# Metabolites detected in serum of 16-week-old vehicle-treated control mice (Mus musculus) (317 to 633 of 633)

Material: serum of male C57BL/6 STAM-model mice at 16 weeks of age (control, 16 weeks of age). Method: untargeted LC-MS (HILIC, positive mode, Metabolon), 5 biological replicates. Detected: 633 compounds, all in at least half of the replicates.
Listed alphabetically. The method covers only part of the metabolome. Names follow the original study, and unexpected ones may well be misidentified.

Imidazolelactic acid
Imidazolepropionic acid
Indole-3-carboxaldehyde
Indole-3-carboxylic acid
Indoleacetic acid
Indoleacetylglycine
Indoleacrylic acid
Indolelactic acid
Indolepropionic acid
Indoxyl glucuronide
Indoxyl sulfate
Inosine
Isocaproylglycine
Isocitric acid
Isocitric lactone
Isoleucine
Isoleucylhydroxyproline (tentative)
Isovalerylglycine
Itaconic acid
Kynurenic acid
Kynurenine
Lactic acid
Leucine
Leucylhydroxyproline (tentative)
Linoleic acid
Linoleoyl ethanolamide
LPC 16:0
LPC 16:0 (tentative)
LPC 16:1 (tentative)
LPC 18:0
LPC 18:1
LPC 18:2
LPC 18:3 (tentative)
LPC 20:4 (tentative)
LPC 24:0
LPC P-16:0 (tentative)
LPE 16:0
LPE 18:0
LPE 18:1
LPE 18:2 (tentative)
LPE 20:4 (tentative)
LPE P-16:0 (tentative)
LPE P-18:0 (tentative)
LPE P-18:1 (tentative)
LPG 16:0 (tentative)
LPG 18:0
LPG 18:2 (tentative)
LPI 16:0
LPI 18:0
LPI 18:1
LPI 18:2 (tentative)
Lysine
Lyxonic acid
Maleic acid
Malic acid
Malonic acid
Mannitol or Sorbitol
Mannonic acid (tentative)
Mannose
Methionine
Methionine sulfoxide
Methylmalonic acid
Methylphosphate
Methylsuccinic acid
Mevalonolactone
MG 14:0
MG 15:0
MG 16:0
MG 16:1 (tentative)
MG 17:1 (tentative)
MG 18:1
MG 18:2
MG 18:3
MG 20:2
MG 20:3
MG 20:4
MG 22:6
MG 22:6 (tentative)
myo-Inositol
Myristic acid
N,N-Dimethyl-Pro-Pro
N-Acetyl-1-methylhistidine (tentative)
N-Acetyl-2-aminoadipic acid
N-Acetyl-3-methylhistidine (tentative)
N-Acetyl-beta-alanine
N-Acetylalanine
N-Acetylarginine
N-Acetylasparagine
N-Acetylaspartic acid
N-Acetylaspartylglutamic acid
N-Acetylcitrulline
N-Acetylglucosamine 6-phosphate
N-Acetylglucosamine or N-Acetylgalactosamine
N-Acetylglucosaminylasparagine
N-Acetylglutamic acid
N-Acetylglutamine
N-Acetylglycine
N-Acetylhistidine
N-Acetylhomocitrulline
N-Acetylisoleucine
N-Acetylleucine
N-Acetylmethionine
N-Acetylmethionine sulfoxide
N-Acetylneuraminic acid
N-Acetylphenylalanine
N-Acetylputrescine
N-Acetylserine
N-Acetyltaurine
N-Acetylthreonine
N-Acetyltryptophan
N-Acetyltyrosine
N-Acetylvaline
N-alpha-Acetylornithine
N-delta-Acetylornithine
N-Formylmethionine
N-Glycolylneuraminic acid
N-Monomethylarginine
N-Octanoylglycine
N-Palmitoylglycine
N-Palmitoyltaurine
N-Stearoyltaurine
N1-Methyl-2-pyridone-5-carboxamide
N1-Methyl-4-pyridone-3-carboxamide
N2,N2-Dimethylguanosine
N2-Acetyllysine
N4-Acetylcytidine
N6,N6,N6-Trimethyllysine
N6,N6-Dimethyllysine
N6-Acetyllysine
N6-Carbamoylthreonyladenosine
N6-Carboxymethyllysine
N6-Methyllysine
N6-Succinyladenosine
Nicotinamide
Nicotinamide N-oxide
Nicotinamide riboside
Nonadecanoic acid
Nonanoic acid
O-Sulfotyrosine
Octadecadienedioic acid (tentative)
Octadecanedioic acid
Octadecenedioic acid
Oleic acid or Vaccenic acid
Oleoyl ethanolamide
Ophthalmic acid
Ornithine
Orotic acid
Orotidine
Oxalic acid
Oxindole
Oxindolylalanine
p-Cresol sulfate
Palmitic acid
Palmitoleic acid
Palmitoyl ethanolamide
Pantetheine
Pantoic acid
Pantothenic acid
PC 14:0/16:0
PC 14:0/20:4 (tentative)
PC 16:0/16:0
PC 16:0/16:1 (tentative)
PC 16:0/18:0
PC 16:0/18:1
PC 16:0/18:2
PC 16:0/18:3 (tentative)
PC 16:0/20:3 (tentative)
PC 16:0/20:4
PC 16:0/22:6
PC 16:1/18:2 (tentative)
PC 16:1/18:3 (tentative)
PC 18:0/18:1
PC 18:0/18:2 (tentative)
PC 18:0/22:6
PC 18:1/18:2 (tentative)
PC 18:1/22:6 (tentative)
PC 18:2/18:2
PC 18:2/18:3 (tentative)
PC 18:2/20:4 (tentative)
PC P-16:0/16:0 (tentative)
PC P-16:0/18:2 (tentative)
PC P-16:0/20:4 (tentative)
PE 16:0/18:1
PE 16:0/18:2
PE 16:0/20:4 (tentative)
PE 16:0/22:6 (tentative)
PE 18:0/18:1
PE 18:0/18:2 (tentative)
PE 18:0/20:4
PE 18:0/22:6 (tentative)
PE 18:1/18:2 (tentative)
PE 18:1/20:4 (tentative)
PE 18:1/22:6 (tentative)
PE 18:2/20:4 (tentative)
PE 18:2_18:2 (tentative)
PE P-16:0/18:1 (tentative)
PE P-16:0/20:4 (tentative)
PE P-18:0/18:1
PE P-18:0/18:2 (tentative)
PE P-18:0/20:4 (tentative)
Pentadecanoic acid
Phenol sulfate
Phenylacetylglycine
Phenylacetyltaurine
Phenylalanine
Phenyllactic acid
Phenylpyruvic acid
Phosphate
Phosphocholine
Phosphoethanolamine
PI 16:0/18:2
PI 16:0/20:4 (tentative)
PI 18:0/18:2
PI 18:0/20:4
PI 18:1/20:4 (tentative)
Picolinic acid
Pimeloylcarnitine or 3-Methyladipoylcarnitine
Pipecolic acid
Pro-Hyp-Pro
Proline
Prolylglycine
Propionylglycine
Pseudouridine
Putrescine
Pyridoxal
Pyroglutamic acid
Pyruvic acid
Quinolinic acid
Retinol
Ribitol
Riboflavin
Ribonic acid
Ribose
Ribose 1-phosphate
S-Adenosylhomocysteine
S-Methylcysteine
S-Sulfocysteine
Salicylic acid
Sarcosine
Sebacic acid
Sedoheptulose
Sedoheptulose 7-phosphate
Serine
Serotonin
SM 18:0;O2/16:0 (tentative)
SM 18:0;O2/22:0 (tentative)
SM 18:1;O2/18:0
SM 18:1;O2/18:1 or SM 18:2;O2/18:0
SM 18:1;O2/22:0 (tentative)
SM 18:1;O2/22:1 or SM 18:2;O2/22:0 or SM 16:1;O2/24:1 (tentative)
SM 18:1;O2/23:0 (tentative)
SM 18:1;O2/24:0
SM 18:1;O2/24:1 or SM 18:2;O2/24:0 (tentative)
SM 18:2;O2/16:0 or SM 18:1;O2/16:1 (tentative)
SM 18:2;O2/18:1 (tentative)
SM 18:2;O2/23:1 (tentative)
SM 18:2;O2/24:2 (tentative)
SM 33:1;O2 (tentative)
SM 34:1;O2
SM 35:1;O2
SM 36:0;O2 (tentative)
SM 37:1;O2 (tentative)
SM 38:2;O2 (tentative)
SM 39:1;O2 (tentative)
SM 39:2;O2 (tentative)
SM 40:3;O2 (tentative)
SM 41:2;O2 (tentative)
SM 42:3;O2 (tentative)
Spermidine
Sphingadienine
Sphinganine
Sphinganine 1-phosphate
Sphingosine
Sphingosine 1-phosphate
Stachydrine
Stearic acid
Stearoyl ethanolamide
Suberic acid
Succinic acid
Succinoyltaurine
Succinylcarnitine
Sucrose
Sulfate (tentative)
Tartronic acid
Taurine
Taurochenodeoxycholic acid
Taurocholic acid
Taurodeoxycholic acid
Taurohyodeoxycholic acid
Tauromuricholic acid
Tauroursodeoxycholic acid
Tetradecanedioic acid
Thiamine
Thiamine monophosphate
Thioproline
Threonic acid
Threonine
Tiglylglycine
trans-4-Hydroxyproline
Tricarballylic acid
Trigonelline
Tryptophan
Tyrosine
Undecanoic acid
Uracil
Urea
Uric acid
Uridine
Urocanic acid
Ursocholic acid
Ursodeoxycholic acid
Valeric acid
Valerylglycine
Valine
Xanthine
Xanthosine
Xanthurenic acid